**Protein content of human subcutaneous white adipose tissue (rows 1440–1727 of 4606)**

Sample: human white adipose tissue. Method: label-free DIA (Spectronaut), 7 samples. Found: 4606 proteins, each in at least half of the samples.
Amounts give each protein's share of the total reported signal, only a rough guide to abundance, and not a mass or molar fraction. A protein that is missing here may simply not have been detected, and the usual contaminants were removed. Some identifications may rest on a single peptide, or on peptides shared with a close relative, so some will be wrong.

1440. C1GALT1C1 C1GALT1-specific chaperone 1	65 ppm, detected in 4 of 7
1441. NEDD8-MDP1 NEDD8-MDP1 readthrough, NEDD8	65 ppm
1442. DDAH1 N(G),N(G)-dimethylarginine dimethylaminohydrolase 1	65 ppm
1443. DUT Deoxyuridine 5'-triphosphate nucleotidohydrolase, mitochondrial	65 ppm
1444. SEMA7A Semaphorin-7A	65 ppm
1445. C1QC Complement C1q subcomponent subunit C	65 ppm, detected in 6 of 7
1446. ALDH1B1 Aldehyde dehydrogenase X, mitochondrial	65 ppm
1447. OCIAD1 OCIA domain-containing protein 1	65 ppm
1448. PSMC5 26S proteasome regulatory subunit 8	65 ppm
1449. MAP4K4 Mitogen-activated protein kinase kinase kinase kinase 4	65 ppm
1450. EIF4E Eukaryotic translation initiation factor 4E	65 ppm
1451. DDR2 Discoidin domain-containing receptor 2	65 ppm
1452. ZBTB21 Zinc finger and BTB domain-containing protein 21	65 ppm, detected in 5 of 7
1453. SULT1A3/SULT1A4 Sulfotransferase 1A3	65 ppm
1454. CDH11 Cadherin-11	65 ppm
1455. PLEKHO2 Pleckstrin homology domain-containing family O member 2	65 ppm
1456. RHEB GTP-binding protein Rheb	65 ppm
1457. PECAM1 Platelet endothelial cell adhesion molecule	65 ppm
1458. KDSR 3-ketodihydrosphingosine reductase	65 ppm
1459. PRKAA1 5'-AMP-activated protein kinase catalytic subunit alpha-1	65 ppm
1460. ADK Adenosine kinase	65 ppm
1461. UGDH UDP-glucose 6-dehydrogenase	64 ppm
1462. HINT3 Adenosine 5'-monophosphoramidase HINT3	64 ppm
1463. CD2AP CD2-associated protein	64 ppm
1464. CD93 Complement component C1q receptor	64 ppm
1465. CD99L2 CD99 antigen-like protein 2	64 ppm
1466. NRP1 Neuropilin-1	64 ppm
1467. AACS Acetoacetyl-CoA synthetase	64 ppm
1468. OGFOD1 Prolyl 3-hydroxylase OGFOD1	64 ppm, detected in 5 of 7
1469. FBL rRNA 2'-O-methyltransferase fibrillarin	64 ppm
1470. PLGRKT Plasminogen receptor (KT)	64 ppm
1471. RTN1 Reticulon-1	64 ppm
1472. DPM1 Dolichol-phosphate mannosyltransferase subunit 1	64 ppm
1473. KNG1 Kininogen-1	64 ppm
1474. SEC23A Protein transport protein Sec23A	63 ppm
1475. UPF1 Regulator of nonsense transcripts 1	63 ppm
1476. SERPINB1 Leukocyte elastase inhibitor	63 ppm
1477. MRPS16 Small ribosomal subunit protein bS16m	63 ppm, detected in 5 of 7
1478. PGP Glycerol-3-phosphate phosphatase	63 ppm
1479. LIN7C Protein lin-7 homolog C	63 ppm
1480. ROCK2 Rho-associated protein kinase 2	63 ppm
1481. HNRNPA0 Heterogeneous nuclear ribonucleoprotein A0	63 ppm
1482. CTNND1 Catenin delta-1	63 ppm
1483. ACKR1 Atypical chemokine receptor 1	63 ppm, detected in 5 of 7
1484. VARS1 Valine--tRNA ligase	63 ppm
1485. SCARB1 Scavenger receptor class B member 1	63 ppm
1486. CAMP Cathelicidin antimicrobial peptide	63 ppm
1487. ATP5F1E/ATP5F1EP2 ATP synthase F(1) complex subunit epsilon, mitochondrial	62 ppm, detected in 6 of 7
1488. GASK1B Golgi-associated kinase 1B	62 ppm
1489. ERH Enhancer of rudimentary homolog	62 ppm
1490. ARL1 ADP-ribosylation factor-like protein 1	62 ppm
1491. BCAT2 Branched-chain-amino-acid aminotransferase, mitochondrial	62 ppm
1492. FAM98B Protein FAM98B	62 ppm
1493. PLEK Pleckstrin	62 ppm
1494. GSS Glutathione synthetase	62 ppm
1495. ACP1 Low molecular weight phosphotyrosine protein phosphatase	62 ppm
1496. ATP5MF-PTCD1 ATP5MF-PTCD1 readthrough, PPR_long domain-containing protein	62 ppm
1497. RAB31 Ras-related protein Rab-31	62 ppm
1498. EIF3H Eukaryotic translation initiation factor 3 subunit H	62 ppm
1499. FKBP3 Peptidyl-prolyl cis-trans isomerase FKBP3	62 ppm
1500. CDIPT CDP-diacylglycerol--inositol 3-phosphatidyltransferase	62 ppm
1501. ACSL3 Fatty acid CoA ligase Acsl3	62 ppm
1502. ELAVL1 ELAV-like protein 1	62 ppm
1503. LEMD2 LEM domain-containing protein 2	62 ppm
1504. COQ8A Atypical kinase COQ8A, mitochondrial	62 ppm
1505. H2AZ1/H2AZ2 Histone H2A.Z	62 ppm
1506. RAB5A Ras-related protein Rab-5A	62 ppm
1507. PFDN1 Prefoldin subunit 1	62 ppm
1508. SRM Spermidine synthase	62 ppm
1509. NCOA7 Nuclear receptor coactivator 7	62 ppm
1510. CDC37 Hsp90 co-chaperone Cdc37	61 ppm
1511. PTGR2 Prostaglandin reductase 2	61 ppm, detected in 6 of 7
1512. PDCD11 Protein RRP5 homolog	61 ppm
1513. HBQ1 Hemoglobin subunit theta-1	61 ppm, detected in 6 of 7
1514. PSME2 Proteasome activator complex subunit 2	61 ppm
1515. PDCD6 Programmed cell death protein 6	61 ppm, detected in 6 of 7
1516. ANO10 Anoctamin-10	61 ppm
1517. PNPLA2 Patatin-like phospholipase domain-containing protein 2	61 ppm
1518. TSPAN14 Tetraspanin-14	61 ppm
1519. NDRG1 Protein NDRG1	61 ppm
1520. TMOD3 Tropomodulin-3	61 ppm
1521. UROD Uroporphyrinogen decarboxylase	61 ppm
1522. PFKM ATP-dependent 6-phosphofructokinase, muscle type	61 ppm
1523. MRPL38 Large ribosomal subunit protein mL38	61 ppm, detected in 6 of 7
1524. MTCH1 Mitochondrial carrier homolog 1	61 ppm
1525. DUSP3 Dual specificity protein phosphatase 3	61 ppm
1526. MTIF2 Translation initiation factor IF-2, mitochondrial	61 ppm, detected in 5 of 7
1527. PPP3R1 Isoform of P63098, Calcineurin subunit B type 1	60 ppm
1528. RPL32 Large ribosomal subunit protein eL32	60 ppm
1529. SPR Sepiapterin reductase	60 ppm
1530. SLC35A4 SLC35A4 upstream open reading frame protein	60 ppm
1531. GMPR2 GMP reductase 2	60 ppm
1532. ACACA Acetyl-CoA carboxylase 1	60 ppm
1533. ABHD10 Palmitoyl-protein thioesterase ABHD10, mitochondrial	60 ppm
1534. CRTAC1 Cartilage acidic protein 1	60 ppm
1535. ACSL4 Long-chain-fatty-acid--CoA ligase 4	60 ppm
1536. IGFBP5 Insulin-like growth factor-binding protein 5	60 ppm, detected in 6 of 7
1537. CNRIP1 CB1 cannabinoid receptor-interacting protein 1	60 ppm, detected in 6 of 7
1538. ADD3 Gamma-adducin	60 ppm
1539. NDUFA12 NADH dehydrogenase [ubiquinone] 1 alpha subcomplex subunit 12	60 ppm
1540. IGKV1-5 Immunoglobulin kappa variable 1-5	60 ppm
1541. USP25 Ubiquitin carboxyl-terminal hydrolase 25	60 ppm
1542. NHERF2 Na(+)/H(+) exchange regulatory cofactor NHE-RF2	60 ppm
1543. DERL1 Derlin-1	60 ppm, detected in 6 of 7
1544. ACLY ATP-citrate synthase	60 ppm
1545. HSD17B12 Very-long-chain 3-oxoacyl-CoA reductase	60 ppm
1546. TIMP3 Metalloproteinase inhibitor 3	60 ppm
1547. BAG6 Large proline-rich protein BAG6	60 ppm
1548. PLD3 5'-3' exonuclease PLD3	60 ppm
1549. TM9SF3 Transmembrane 9 superfamily member 3	60 ppm
1550. CORO1A Coronin-1A	60 ppm
1551. CD55 Complement decay-accelerating factor	59 ppm
1552. COA6 Cytochrome c oxidase assembly factor 6 homolog	59 ppm
1553. CUL2 Cullin-2	59 ppm
1554. ACP2 Lysosomal acid phosphatase	59 ppm
1555. NUDC Nuclear migration protein nudC	59 ppm
1556. GGACT Gamma-glutamylaminecyclotransferase	59 ppm, detected in 6 of 7
1557. DPP7 Dipeptidyl peptidase 2	59 ppm
1558. NTM Neurotrimin	59 ppm
1559. HRG Histidine-rich glycoprotein	59 ppm
1560. GNAQ Guanine nucleotide-binding protein G(q) subunit alpha	59 ppm
1561. PDE2A cGMP-dependent 3',5'-cyclic phosphodiesterase	59 ppm
1562. LMO7 LIM domain only protein 7	59 ppm
1563. LPCAT3 Lysophospholipid acyltransferase 5	59 ppm
1564. LRRC59 Leucine-rich repeat-containing protein 59	59 ppm
1565. ARCN1 Coatomer subunit delta	59 ppm
1566. SPCS3 Signal peptidase complex subunit 3	59 ppm, detected in 6 of 7
1567. GLG1 Golgi apparatus protein 1	59 ppm
1568. QARS1 Glutamine--tRNA ligase	59 ppm
1569. YES1 Tyrosine-protein kinase Yes	59 ppm
1570. NDUFS6 NADH dehydrogenase [ubiquinone] iron-sulfur protein 6, mitochondrial	59 ppm
1571. PPM1F Protein phosphatase 1F	59 ppm
1572. ERGIC1 Endoplasmic reticulum-Golgi intermediate compartment protein 1	59 ppm
1573. ITIH2 Inter-alpha-trypsin inhibitor heavy chain H2	59 ppm
1574. RASA4B/RASA4 Ras GTPase-activating protein 4B	59 ppm
1575. SF3B2 Splicing factor 3B subunit 2	58 ppm
1576. EIF1B Eukaryotic translation initiation factor 1b	58 ppm
1577. HNRNPH3 Heterogeneous nuclear ribonucleoprotein H3	58 ppm
1578. TRIM25 E3 ubiquitin/ISG15 ligase TRIM25	58 ppm
1579. RPL31 Large ribosomal subunit protein eL31	58 ppm
1580. GSTT1 Glutathione S-transferase theta-1	58 ppm
1581. ENPP1 Ectonucleotide pyrophosphatase/phosphodiesterase family member 1	58 ppm
1582. SLC44A2 Choline transporter-like protein 2	58 ppm
1583. LTBP4 Latent-transforming growth factor beta-binding protein 4	58 ppm
1584. UFM1 Ubiquitin-fold modifier 1	58 ppm
1585. MECP2 Methyl-CpG-binding protein 2	58 ppm
1586. GDI1 Rab GDP dissociation inhibitor alpha	58 ppm
1587. COPZ1 Coatomer subunit zeta-1	58 ppm
1588. RPL3 Large ribosomal subunit protein uL3	58 ppm
1589. UFL1 E3 UFM1-protein ligase 1	58 ppm
1590. ABCE1 ATP-binding cassette sub-family E member 1	58 ppm
1591. APOO MICOS complex subunit MIC26	57 ppm
1592. CBX3 Chromobox protein homolog 3	57 ppm, detected in 6 of 7
1593. TUBG1 Tubulin gamma-1 chain	57 ppm
1594. SPRY4 Protein sprouty homolog 4	57 ppm, detected in 6 of 7
1595. MT-CO3 Cytochrome c oxidase subunit 3	57 ppm
1596. NONO Non-POU domain-containing octamer-binding protein	57 ppm
1597. FUCA2 Plasma alpha-L-fucosidase	57 ppm, detected in 4 of 7
1598. GHITM Growth hormone-inducible transmembrane protein	57 ppm
1599. PITPNB Phosphatidylinositol transfer protein beta isoform	57 ppm
1600. RPS3A Small ribosomal subunit protein eS1	57 ppm
1601. LRPAP1 Alpha-2-macroglobulin receptor-associated protein	57 ppm
1602. MYO1G Unconventional myosin-Ig	57 ppm
1603. SVIP Small VCP/p97-interacting protein	57 ppm
1604. SRSF7 Serine/arginine-rich splicing factor 7	57 ppm
1605. IGHV3-7 Immunoglobulin heavy variable 3-7	57 ppm
1606. COPS7A COP9 signalosome complex subunit 7a	57 ppm
1607. PSMA1 Proteasome subunit alpha type-1	57 ppm
1608. AGK Acylglycerol kinase, mitochondrial	57 ppm
1609. SORBS3 Vinexin	57 ppm
1610. WFS1 Wolframin	56 ppm
1611. NUDT5 ADP-sugar pyrophosphatase	56 ppm
1612. MRPS14 Small ribosomal subunit protein uS14m	56 ppm
1613. LRPPRC Leucine-rich PPR motif-containing protein, mitochondrial	56 ppm
1614. ARPIN Arpin	56 ppm
1615. GPC1 Glypican-1	56 ppm
1616. PPP1R14A Protein phosphatase 1 regulatory subunit 14A	56 ppm
1617. TKFC Triokinase/FMN cyclase	56 ppm
1618. MTPN Myotrophin	56 ppm
1619. LRRFIP2 Leucine-rich repeat flightless-interacting protein 2	56 ppm, detected in 5 of 7
1620. RPS28 Small ribosomal subunit protein eS28	56 ppm
1621. LAIR1 Leukocyte-associated immunoglobulin-like receptor 1	56 ppm
1622. AIMP2 Aminoacyl tRNA synthase complex-interacting multifunctional protein 2	56 ppm
1623. LAMTOR5 Ragulator complex protein LAMTOR5	56 ppm, detected in 6 of 7
1624. THEM6 Protein THEM6	56 ppm
1625. GOLGA4 Golgin subfamily A member 4	56 ppm
1626. ACOX1 Peroxisomal acyl-coenzyme A oxidase 1	56 ppm
1627. PHKA1 Phosphorylase b kinase regulatory subunit alpha, skeletal muscle isoform	56 ppm, detected in 6 of 7
1628. URM1 Ubiquitin-related modifier 1	56 ppm
1629. MT-ND1 NADH-ubiquinone oxidoreductase chain 1	56 ppm, detected in 5 of 7
1630. EXOC2 Exocyst complex component 2	56 ppm
1631. DCTN1 Dynactin subunit 1	56 ppm
1632. CMBL Carboxymethylenebutenolidase homolog	55 ppm
1633. CRAT Carnitine O-acetyltransferase	55 ppm
1634. ME2 NAD-dependent malic enzyme, mitochondrial	55 ppm
1635. TMX4 Thioredoxin-related transmembrane protein 4	55 ppm
1636. DDX6 Probable ATP-dependent RNA helicase DDX6	55 ppm
1637. SAA1 Serum amyloid A-1 protein	55 ppm
1638. SNTA1 Alpha-1-syntrophin	55 ppm
1639. COA3 Cytochrome c oxidase assembly factor 3 homolog, mitochondrial	55 ppm
1640. UBE2K Ubiquitin-conjugating enzyme E2 K	55 ppm
1641. HNRNPAB Heterogeneous nuclear ribonucleoprotein A/B	55 ppm
1642. GOT2 Aspartate aminotransferase, mitochondrial	55 ppm
1643. KARS1 Lysine--tRNA ligase	55 ppm
1644. ENTPD1 Ectonucleoside triphosphate diphosphohydrolase 1	55 ppm
1645. ARPC1B Actin-related protein 2/3 complex subunit 1B	55 ppm
1646. CTNNB1 Catenin beta-1	55 ppm
1647. TBC1D15 TBC1 domain family member 15	55 ppm
1648. CLPTM1 Putative lipid scramblase CLPTM1	55 ppm
1649. COASY Bifunctional coenzyme A synthase	55 ppm
1650. PRKACB cAMP-dependent protein kinase catalytic subunit beta	54 ppm
1651. SUMO1 Small ubiquitin-related modifier 1	54 ppm
1652. HTATIP2 Protein HTATIP2	54 ppm
1653. OPA1 Dynamin-like GTPase OPA1, mitochondrial	54 ppm
1654. RAB27B Ras-related protein Rab-27B	54 ppm
1655. PPME1 Protein phosphatase methylesterase 1	54 ppm
1656. TTLL12 Tubulin--tyrosine ligase-like protein 12	54 ppm
1657. ABHD11 sn-1-specific diacylglycerol lipase ABHD11	54 ppm
1658. TRIM28 Transcription intermediary factor 1-beta	54 ppm
1659. EXOC4 Exocyst complex component 4	54 ppm
1660. STMN1 Stathmin	54 ppm
1661. GET4 Golgi to ER traffic protein 4 homolog	54 ppm, detected in 5 of 7
1662. EGFR Epidermal growth factor receptor	54 ppm
1663. RABL3 Rab-like protein 3	54 ppm
1664. ARL8B ADP-ribosylation factor-like protein 8B	54 ppm
1665. SUGT1 Protein SGT1 homolog	54 ppm
1666. PPT1 Palmitoyl-protein thioesterase 1	54 ppm
1667. APOL2 Isoform of Q9BQE5, Apolipoprotein L2	54 ppm
1668. ESYT2 Extended synaptotagmin-2	54 ppm
1669. CNIH4 Protein cornichon homolog 4	54 ppm
1670. CUL4A Cullin-4A	54 ppm
1671. DHCR7 7-dehydrocholesterol reductase	54 ppm
1672. NDUFS5 NADH dehydrogenase [ubiquinone] iron-sulfur protein 5	54 ppm
1673. RPS2 Small ribosomal subunit protein uS5	53 ppm
1674. NADSYN1 Glutamine-dependent NAD(+) synthetase	53 ppm, detected in 6 of 7
1675. ERI3 ERI1 exoribonuclease 3	53 ppm
1676. TBC1D9B TBC1 domain family member 9B	53 ppm
1677. SGCE Epsilon-sarcoglycan	53 ppm
1678. EPHX2 Bifunctional epoxide hydrolase 2	53 ppm, detected in 6 of 7
1679. COL5A3 Collagen alpha-3(V) chain	53 ppm
1680. FARSB Phenylalanine--tRNA ligase beta subunit	53 ppm
1681. CBR3 Carbonyl reductase [NADPH] 3	53 ppm
1682. PGM5 Phosphoglucomutase-like protein 5	53 ppm
1683. PLPP3 Phospholipid phosphatase 3	53 ppm
1684. ALDH16A1 Aldehyde dehydrogenase family 16 member A1	53 ppm
1685. BTNL9 Butyrophilin-like protein 9	53 ppm
1686. GSR Glutathione reductase, mitochondrial	53 ppm
1687. IDH3G Isocitrate dehydrogenase [NAD] subunit gamma, mitochondrial	53 ppm
1688. ETHE1 Persulfide dioxygenase ETHE1, mitochondrial	53 ppm
1689. LXN Latexin	53 ppm
1690. RETN Resistin	53 ppm, detected in 6 of 7
1691. HNRNPH2 Heterogeneous nuclear ribonucleoprotein H2	53 ppm
1692. NAPRT Nicotinate phosphoribosyltransferase	53 ppm
1693. TRAM1 Translocating chain-associated membrane protein 1	53 ppm
1694. SNRPA1 U2 small nuclear ribonucleoprotein A'	53 ppm, detected in 6 of 7
1695. ELMOD2 ELMO domain-containing protein 2	53 ppm
1696. TRAPPC11 Trafficking protein particle complex subunit 11	53 ppm, detected in 6 of 7
1697. DOCK11 Dedicator of cytokinesis protein 11	52 ppm
1698. SCAMP2 Isoform of O15127, Secretory carrier-associated membrane protein	52 ppm
1699. DYNC1LI1 Cytoplasmic dynein 1 light intermediate chain 1	52 ppm, detected in 6 of 7
1700. EIF3G Eukaryotic translation initiation factor 3 subunit G	52 ppm
1701. RAD23B UV excision repair protein RAD23 homolog B	52 ppm
1702. CUEDC1 CUE domain-containing protein 1	52 ppm, detected in 5 of 7
1703. MRPS23 Small ribosomal subunit protein mS23	52 ppm
1704. RBCK1 RanBP-type and C3HC4-type zinc finger-containing protein 1	52 ppm
1705. YAP1 Transcriptional coactivator YAP1	52 ppm
1706. SEPTIN8 Septin-8	52 ppm
1707. ARPC1A Actin-related protein 2/3 complex subunit 1A	52 ppm
1708. SNX5 Sorting nexin-5	52 ppm
1709. MAPK3 Mitogen-activated protein kinase 3	52 ppm
1710. EML2 Echinoderm microtubule-associated protein-like 2	52 ppm
1711. PDCD5 Programmed cell death protein 5	52 ppm
1712. GMPR GMP reductase 1	52 ppm
1713. SNX6 Sorting nexin-6	52 ppm
1714. PRPS1 Ribose-phosphate pyrophosphokinase 1	52 ppm
1715. HSD17B8 (3R)-3-hydroxyacyl-CoA dehydrogenase	52 ppm
1716. CSDE1 Cold shock domain-containing protein E1	52 ppm
1717. CTBP1 C-terminal-binding protein 1	52 ppm
1718. DYSF Dysferlin	51 ppm
1719. HLA-DQA1 HLA class II histocompatibility antigen, DQ alpha 1 chain	51 ppm, detected in 6 of 7
1720. SAA4 Serum amyloid A-4 protein	51 ppm
1721. UBAC1 Ubiquitin-associated domain-containing protein 1	51 ppm
1722. NFU1 NFU1 iron-sulfur cluster scaffold homolog, mitochondrial	51 ppm
1723. ACYP2 Acylphosphatase-2	51 ppm, detected in 6 of 7
1724. DDHD2 Triacylglycerol hydrolase DDHD2	51 ppm
1725. FDX2 Ferredoxin-2, mitochondrial	51 ppm
1726. C9 Complement component C9	51 ppm
1727. SEPTIN10 Septin-10	51 ppm